Title: Cell shape-determining protein MreC (mreC), Streptococcus pneumoniae

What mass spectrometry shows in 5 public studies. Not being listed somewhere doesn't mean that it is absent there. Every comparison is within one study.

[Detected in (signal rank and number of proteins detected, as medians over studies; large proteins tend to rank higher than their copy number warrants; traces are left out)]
cultured cells | rank 510 of 1000 (3 studies, 440 to 550)

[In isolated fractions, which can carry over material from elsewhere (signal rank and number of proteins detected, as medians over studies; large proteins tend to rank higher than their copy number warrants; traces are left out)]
cultured cells, extracellular vesicles | rank 140 of 660 (1 study)

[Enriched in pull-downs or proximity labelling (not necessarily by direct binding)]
GpsB-FLAG pull-down vs untagged wild-type mock pull-down, in anti-FLAG pull-downs from formaldehyde-crosslinked Streptococcus pneumoniae D39 cells grown in BHI medium: 20-fold (n=3)